# Isoleucine--tRNA ligase, mitochondrial (IARS2), Homo sapiens [Q9NSE4] (entries 1 to 280 of 1121)

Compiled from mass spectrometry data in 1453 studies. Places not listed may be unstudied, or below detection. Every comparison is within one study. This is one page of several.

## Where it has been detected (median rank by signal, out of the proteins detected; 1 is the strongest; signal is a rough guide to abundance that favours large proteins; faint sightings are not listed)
  prostate tumor orthograft (Homo sapiens with Mus musculus)  #29 of 3000 (1 study)
  cervical squamous cell carcinoma cells  #110 of 6300 (1 study)
  Hep3B2.1-7 cells  #160 of 6600 (1 study)
  ovarian clear cell carcinoma cells  #160 of 6100 (1 study)
  NCI-H929 cells  #210 of 8500 (1 study)
  N/TERT-1 keratinocytes  #200 of 6900 (1 study)
  proximal tubular epithelial cells  #200 of 6400 (1 study)
  MEL202 R625G-DEG cells  #220 of 7900 (1 study)
  oocytes  #110 of 1900 (1 study)
  Huh7 cells (Homo sapiens with MERS coronavirus)  #210 of 6900 (1 study)
  SNU-C5 cells (Homo sapiens with Escherichia coli)  #240 of 9100 (1 study)
  UPMM3 cells  #150 of 3200 (1 study)
  HCCLM3 cells  #210 of 5800 (1 study)
  GSC456 glioblastoma stem cells  #230 of 7000 (1 study)
  SNU-C5 cells  #250 of 8000 (1 study)
  VM-Cub-1 cells  #140 of 2400 (1 study)
  prostate cancer organoids  #240 of 7100 (1 study)
  Huh7 cells (Homo sapiens with SARS coronavirus)  #240 of 6500 (1 study)
  KM12L4a cells  #220 of 5600 (1 study)
  Panc 10.05 cells  #220 of 5500 (1 study)
  D283 Med cells  #290 of 9600 (1 study)
  occipital artery  #190 of 4200 (1 study)
  myospheres  #150 of 2500 (1 study)
  UPMD2 cells  #180 of 3200 (1 study)
  UPMM2 cells  #170 of 3000 (1 study)
  SF188 cells  #170 of 2800 (1 study)
  RT-112 cells  #170 of 2600 (1 study)
  mammary xenograft tumor (Homo sapiens with Mus musculus)  #300 of 8100 (1 study)
  OMM2.3 cells  #190 of 3300 (1 study)
  valve interstitial cells  #300 of 7600 (1 study)
  retinal pigment epithelium  #300 of 7100 (1 study)
  A549 cells (Homo sapiens with Human adenovirus C serotype 5)  #270 of 5600 (1 study)
  HBLAK cells  #180 of 2400 (1 study)
  temporal artery  #250 of 4200 (1 study)
  fibroblasts (Homo sapiens with Human betaherpesvirus 5)  #320 of 6900 (1 study)
  low-grade serous ovarian cancer cells  #230 of 3400 (1 study)
  stem cell-derived cardiomyocyte aggregates  #260 of 4000 (1 study)
  SW1710 cells  #210 of 2500 (1 study)
  JJN-3 cells  #390 of 8400 (1 study)
  A549-hACE2 cells  #350 of 6700 (1 study)
  2-cell embryo  #340 of 6100 (1 study)
  giant cell tumor of bone cells  #360 of 7000 (1 study)
  cancer cell lines  #360 of 6900 (2 studies, 230 to 490)
  osteosarcoma cells  #360 of 7100 (1 study)
  right atrium  #310 of 5200 (2 studies, 260 to 360)
  pericytes  #350 of 6500 (1 study)
  A549-hACE2 cells (Homo sapiens with Severe acute respiratory syndrome coronavirus 2)  #360 of 6700 (1 study)
  bladder cancer cell lines  #310 of 4900 (1 study)
  SNU-423 cells  #360 of 6600 (1 study)
  TT cells  #400 of 8100 (1 study)
  germinal vesicle oocytes  #350 of 6000 (1 study)
  CD4+CCR6+ T cells  #320 of 5000 (1 study)
  LS1034 cells  #400 of 7900 (1 study)
  A549 cells (Homo sapiens with Simian adenovirus Y25 with Severe acute respiratory syndrome coronavirus 2)  #360 of 6400 (1 study)
  iPSC-derived midbrain progenitor cells  #370 of 6700 (1 study)
  cultured breast cell line  #380 of 6900 (1 study)
  1411H cells  #210 of 2100 (1 study)
  acute myeloid leukemia cells  #310 of 4300 (1 study)
  astrocytes (Homo sapiens with Human immunodeficiency virus 1 with Severe acute respiratory syndrome coronavirus 2)  #350 of 5600 (1 study)
  left atrial appendage  #220 of 2200 (1 study)
  MDA-MB-435 cells  #210 of 2000 (1 study)
  adipocytes  #290 of 3700 (2 studies, 150 to 440)
  CHLA-266 cells  #250 of 2700 (1 study)
  astrocytes (Homo sapiens with Severe acute respiratory syndrome coronavirus 2)  #360 of 5600 (1 study)
  NCI-H660 cells  #480 of 9500 (1 study)
  premotor cortex  #300 of 3700 (1 study)
  MCF7 and T47D cells  #430 of 7400 (1 study)
  MDA-MB-231-LM2 cells  #370 of 5600 (1 study)
  SCC13 cells  #340 of 4400 (1 study)
  mammary epithelial and breast cancer cell lines  #340 of 4300 (1 study)
  urothelial tumoroids  #330 of 3800 (1 study)
  iPSC-derived neural cells  #480 of 8300 (1 study)
  LM3 cells  #380 of 5300 (1 study)
  Calu-3 cells  #460 of 7400 (2 studies, 200 to 720)
  THP-1 macrophages (Homo sapiens with Vaccinia virus)  #450 of 7200 (1 study)
  iPSC-derived neuronal cells  #470 of 7600 (1 study)
  kidney cortex  #360 of 4600 (2 studies, 270 to 460)
  urothelial tumor cells  #330 of 3700 (1 study)
  BPH1 cells  #210 of 1600 (1 study)
  memory T cells  #400 of 5500 (1 study)
  Caco-2 cells (Homo sapiens with Severe acute respiratory syndrome coronavirus 2)  #390 of 5100 (4 studies, 370 to 670)
  choroid plexus organoids  #430 of 6300 (1 study)
  293T cells (Homo sapiens with Severe acute respiratory syndrome coronavirus 2)  #470 of 7600 (1 study)
  SK-N-SH cells (Homo sapiens with Severe acute respiratory syndrome coronavirus 2)  #380 of 4600 (1 study)
  left atrium  #410 of 5300 (1 study)
  OCI-AML2 cells  #410 of 5200 (2 studies, 400 to 420)
  intestinal epithelial cell monolayers  #420 of 5500 (1 study)
  RH36 cells  #370 of 4300 (1 study)
  GP2d cells  #450 of 6200 (1 study)
  soleus muscle  #390 of 4700 (2 studies, 330 to 460)
  iPSC-derived retinal pigment epithelium  #500 of 7600 (1 study)
  naive T cells  #420 of 5400 (1 study)
  MDA-MB-468 cells  #430 of 5600 (5 studies, 250 to 660)
  PC-3 cells  #440 of 5800 (10 studies, middle half 330 to 680)
  Tig120 fibroblasts  #340 of 3500 (1 study)
  AsPC-1 cells  #370 of 4000 (3 studies, 360 to 370)
  SK-N-SH cells  #340 of 3300 (1 study)
  osteoblasts  #500 of 7100 (1 study)
  kidney tubulointerstitium  #490 of 6800 (1 study)
  prefrontal cortex  #550 of 8500 (1 study)
  NB1 cells  #550 of 8300 (2 studies, 200 to 900)
  bone marrow plasma cells  #420 of 4900 (2 studies, 220 to 630)
  293T cells  #440 of 5400 (2 studies)
  enteroids  #490 of 6300 (1 study)
  LS180 cells  #650 of 11000 (1 study)
  SK-MEL-28 cells  #520 of 7000 (2 studies, 470 to 570)
  heart left ventricle  #350 of 3100 (5 studies, 160 to 1000)
  NALM-6 cells  #570 of 8100 (1 study)
  paraganglioma  #370 of 3500 (1 study)
  OV231 cells  #540 of 7200 (1 study)
  PSN1 cells  #600 of 8900 (1 study)
  OECM-1 cells  #520 of 6700 (1 study)
  synovial membrane  #540 of 7000 (1 study)
  SK-MEL-239 cells  #440 of 4700 (1 study)
  Calu-3 cells (Homo sapiens with Severe acute respiratory syndrome coronavirus 2)  #550 of 7400 (4 studies, 270 to 830)
  nasal mucosa  #410 of 4000 (1 study)
  A-498 cells  #480 of 5300 (2 studies, 310 to 640)
  synovial fibroblasts  #500 of 6000 (1 study)
  BT-20 cells  #510 of 6000 (2 studies, 270 to 740)
  DKFZ-BT40 cells  #490 of 5600 (1 study)
  NCI-H292 cells  #300 of 2000 (1 study)
  kidney tubular epithelial cells  #630 of 9200 (1 study)
  A549 cells (Homo sapiens with Influenza A virus)  #550 of 7100 (4 studies, 240 to 950)
  skin tumor  #530 of 6500 (1 study)
  cultured cancer cells  #600 of 8300 (1 study)
  lung adenocarcinoma cells  #560 of 7100 (2 studies, 330 to 790)
  pericytes (Homo sapiens with Severe acute respiratory syndrome coronavirus 2)  #540 of 6500 (1 study)
  WM239A cells  #570 of 7200 (1 study)
  RC-K8 cells  #600 of 7800 (1 study)
  HFFF-TERT fibroblasts (Homo sapiens with Human betaherpesvirus 5)  #570 of 7000 (2 studies)
  lung tumor  #470 of 4700 (5 studies, 350 to 900)
  pericytes (Homo sapiens with Human immunodeficiency virus 1 with Severe acute respiratory syndrome coronavirus 2)  #550 of 6500 (1 study)
  blastocyst  #520 of 5800 (1 study)
  HFFF2 cells  #560 of 6700 (1 study)
  92-1 cells  #370 of 2900 (1 study)
  placenta barrier model  #580 of 7000 (1 study)
  adrenal medulla  #340 of 2400 (1 study)
  SU.86.86 cells  #620 of 7900 (1 study)
  pancreatic cancer cells  #550 of 6300 (3 studies, 110 to 960)
  metastatic pancreatic ductal adenocarcinoma tumor  #580 of 7000 (1 study)
  gastric cancer cell lines  #610 of 7500 (1 study)
  PEO1 cells  #560 of 6300 (1 study)
  A549 cells  #560 of 6200 (32 studies, middle half 420 to 840)
  MCF10A cells  #410 of 3400 (11 studies, middle half 370 to 470)
  22Rv1 cells  #510 of 5100 (9 studies, middle half 490 to 620)
  chronic lymphocytic leukemia cells  #440 of 3800 (3 studies, 370 to 810)
  SKM-1 cells  #550 of 6000 (1 study)
  SW1463 cells  #660 of 8600 (1 study)
  HFFF2 cells (Homo sapiens with Human betaherpesvirus 5)  #590 of 6800 (1 study)
  HSMM-C3 cells  #460 of 4100 (1 study)
  prostate cancer cells  #600 of 7100 (3 studies, 410 to 1200)
  WM-266-4 cells  #360 of 2500 (1 study)
  KM12C cells  #600 of 6800 (1 study)
  left ventricle myocardium  #380 of 2700 (2 studies, 350 to 410)
  SK-N-SH cells (Homo sapiens with West Nile virus)  #410 of 3200 (1 study)
  THP-1 macrophages  #500 of 4800 (9 studies, middle half 450 to 660)
  liver spheroids  #440 of 3700 (2 studies)
  SK-N-SH cells (Homo sapiens with Japanese encephalitis virus)  #420 of 3200 (1 study)
  pancreatic duct-like organoids  #530 of 5200 (2 studies)
  peripheral blood AML blasts  #550 of 5500 (1 study)
  OCI-Ly1 cells  #660 of 7900 (1 study)
  MRC-5 cells  #570 of 5900 (1 study)
  ABC-1 cells  #430 of 3300 (1 study)
  K029A cells  #610 of 6600 (1 study)
  cultured adipocytes  #590 of 6000 (1 study)
  SeAx cells  #450 of 3500 (1 study)
  patient-derived tumoroids  #620 of 6600 (1 study)
  SK-N-BE(2) cells (Homo sapiens with Human alphaherpesvirus 3)  #570 of 5600 (1 study)
  SIG-M5 cells  #580 of 5800 (1 study)
  A2780 cells  #660 of 7300 (3 studies, 600 to 1400)
  MRC-5 cells (Homo sapiens with Simian adenovirus Y25 with Severe acute respiratory syndrome coronavirus 2)  #590 of 5900 (1 study)
  PNT1A cells  #560 of 5300 (1 study)
  tumor  #610 of 6200 (1 study)
  NCM460 cells  #290 of 1300 (1 study)
  MM6 cells  #600 of 5900 (1 study)
  DKFZ-BT66 cells  #590 of 5700 (1 study)
  Hs 578T cells  #590 of 5600 (2 studies, 470 to 700)
  Flp-In T-REx 293 cells  #710 of 8300 (1 study)
  Ewing sarcoma xenograft tumors (Homo sapiens with Mus musculus)  #590 of 5600 (1 study)
  ovarian carcinoma  #520 of 4400 (1 study)
  SH-SY5Y cells  #670 of 7100 (15 studies, middle half 550 to 1000)
  epithelial cells  #420 of 2900 (1 study)
  lymphoma cell lines  #760 of 9100 (1 study)
  organotypic epidermis  #650 of 6700 (1 study)
  HepG2 cells  #620 of 6000 (20 studies, middle half 420 to 910)
  SW620 cells  #650 of 6500 (5 studies, 520 to 1200)
  differentiated neural progenitor cells  #620 of 5900 (1 study)
  NCI-H1568 cells  #690 of 7200 (1 study)
  AML blasts  #620 of 5800 (2 studies, 450 to 790)
  peripheral blood leukemia cells  #620 of 5600 (3 studies, 580 to 730)
  pancreatic tumor epithelium  #460 of 3200 (1 study)
  skin mast cells  #440 of 2900 (1 study)
  HepAD38 cells  #540 of 4400 (1 study)
  OKF6/TERT1 cells  #530 of 4100 (1 study)
  KMS-34 cells  #560 of 4700 (1 study)
  A549 cells (Homo sapiens with Influenza B virus)  #600 of 5300 (1 study)
  iPSC-derived cardiac cells  #690 of 6800 (1 study)
  Huh7 cells (Homo sapiens with Severe acute respiratory syndrome coronavirus 2)  #640 of 5900 (2 studies, 310 to 970)
  ME-1 cells  #630 of 5800 (1 study)
  endothelial cells  #550 of 4300 (1 study)
  A673 cells  #640 of 5900 (2 studies, 400 to 890)
  Burkitt lymphoma tumor  #580 of 4900 (1 study)
  OVSAHO cells  #590 of 5000 (1 study)
  BT-474 cells  #640 of 5800 (4 studies, 200 to 1400)
  KG-1 cells  #650 of 6000 (1 study)
  1BR3-hTERT cells  #720 of 7400 (1 study)
  craniopharyngioma  #510 of 3600 (1 study)
  dermal microvascular endothelial cells  #700 of 6700 (2 studies, 510 to 890)
  cortical organoids  #600 of 4900 (4 studies, 390 to 620)
  SK-N-BE(2) cells  #690 of 6600 (2 studies, 470 to 910)
  MIA PaCa-2 cells  #610 of 5100 (13 studies, middle half 500 to 810)
  ML-2 cells  #660 of 5800 (1 study)
  hepatic stellate cells  #700 of 6400 (1 study)
  naive pluripotent stem cells  #570 of 4300 (1 study)
  cancer-associated fibroblasts  #720 of 6700 (2 studies, 500 to 930)
  1321N1 cells  #910 of 11000 (1 study)
  pancreatic cancer cell lines  #520 of 3500 (1 study)
  A375 cells  #660 of 5600 (16 studies, middle half 490 to 820)
  white matter  #530 of 3600 (3 studies, 370 to 1200)
  cerebral cortex  #650 of 5500 (5 studies, 480 to 1500)
  colon goblet cells  #730 of 6800 (1 study)
  honeycomb cyst airway  #530 of 3500 (1 study)
  placental villi (Homo sapiens with Zika virus)  #500 of 3200 (1 study)
  OCI-AML3 cells  #580 of 4300 (3 studies, 490 to 1400)
  U251 cells  #650 of 5400 (3 studies, 560 to 1400)
  BT-549 cells  #680 of 5900 (4 studies, 370 to 1600)
  skin-derived mast cells  #570 of 4100 (1 study)
  left ventricle  #640 of 5000 (5 studies, 340 to 740)
  451Lu cells  #570 of 4000 (1 study)
  stem cell-derived cerebral organoids  #670 of 5600 (1 study)
  BxPC-3 cells  #520 of 3300 (3 studies, 510 to 770)
  A549 cells (Homo sapiens with Severe acute respiratory syndrome coronavirus 2)  #580 of 4100 (4 studies, 300 to 830)
  induced hepatocytes  #700 of 5900 (1 study)
  OCI-AML5 cells  #700 of 5900 (1 study)
  adipose tissue mast cells  #500 of 3000 (1 study)
  A549-ACE2 cells (Homo sapiens with Severe acute respiratory syndrome coronavirus 2)  #690 of 5700 (3 studies, 200 to 840)
  urothelial cells (Homo sapiens with BK polyomavirus)  #790 of 7500 (1 study)
  HaCaT cells (Homo sapiens with Human alphaherpesvirus 1)  #700 of 5800 (1 study)
  skeletal muscle myotubes  #540 of 3400 (2 studies, 300 to 770)
  iPSC-derived cardiomyocytes  #620 of 4600 (8 studies, middle half 380 to 900)
  A549-ACE2 cells  #690 of 5700 (3 studies, 190 to 890)
  iPSC-derived myoblasts  #690 of 5700 (1 study)
  breast tumor  #590 of 4100 (7 studies, 380 to 1400)
  KURAMOCHI cells  #660 of 5100 (1 study)
  kidney tubules  #650 of 5000 (1 study)
  KYSE-270 cells  #840 of 8300 (1 study)
  pancreatic stroma  #420 of 2000 (1 study)
  urothelial cells  #800 of 7500 (1 study)
  KM12SM cells  #760 of 6700 (1 study)
  small airway  #480 of 2600 (1 study)
  SW48 cells  #540 of 3400 (1 study)
  HEK293T cells (Homo sapiens with Severe acute respiratory syndrome coronavirus 2)  #680 of 5200 (1 study)
  TEX cells  #780 of 6800 (1 study)
  internal thoracic artery endothelial cells  #520 of 3000 (1 study)
  RPMI-8226 cells  #660 of 4900 (3 studies, 280 to 850)
  Huh1 cells  #730 of 5900 (2 studies, 370 to 1100)
  SW1990 cells  #800 of 7000 (1 study)
  pleura  #710 of 5500 (1 study)
  Caco-2 cells  #640 of 4500 (7 studies, 400 to 1000)
  ovarian tumor  #820 of 7300 (3 studies, 660 to 1200)
  iPSC-derived astrocytes  #790 of 6800 (4 studies, 240 to 1800)
  kidney  #530 of 3100 (8 studies, middle half 460 to 710)
  3D bone model  #560 of 3300 (1 study)
  T-ALL cells  #670 of 4800 (2 studies, 640 to 700)
  DU145 cells  #760 of 6200 (2 studies, 740 to 780)
  right ventricle myocardium  #500 of 2600 (1 study)
  OV81.2 cells  #830 of 7200 (1 study)
  nasal epithelium ALI culture (Homo sapiens with Severe acute respiratory syndrome coronavirus 2)  #640 of 4300 (1 study)
  MEG-01 cells  #830 of 7300 (2 studies, 670 to 1000)
  VCaP cells  #770 of 6300 (2 studies, 490 to 1100)
  SKOV3-IP1 cells  #780 of 6300 (1 study)
  HCC1937 cells  #620 of 4100 (1 study)
  peripheral blood leukocytes  #620 of 4100 (1 study)
  H4 cells  #700 of 5100 (1 study)
  HSC-6 cells  #560 of 3200 (1 study)
  luminal progenitor cells  #750 of 5800 (1 study)
  colorectal cancer organoids  #780 of 6200 (3 studies, 250 to 1200)
  CD34+ hematopoietic stem/progenitor cells  #830 of 7000 (1 study)
  muscle-tendon tissue  #540 of 3000 (1 study)
  OVCAR-3 cells  #930 of 8700 (2 studies, 510 to 1300)